## Zea mays LOC100216585 (Acireductone dioxygenase)

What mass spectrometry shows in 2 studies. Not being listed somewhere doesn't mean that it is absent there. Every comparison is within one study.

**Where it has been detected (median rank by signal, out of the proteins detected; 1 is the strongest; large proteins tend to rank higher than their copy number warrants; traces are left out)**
- root | no. 1000 of 5200 (1 study)
- leaf | no. 960 of 1500 (1 study)

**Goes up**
- PEG osmotic stress vs control in tolerant line, in leaves of popcorn maize seedlings of the osmotic-tolerant inbred line 1824-2: 2.2× (n=3)
- PEG osmotic stress vs control in sensitive line, in leaves of popcorn maize seedlings of the osmotic-sensitive inbred line 1877-3: 1.8× (n=3)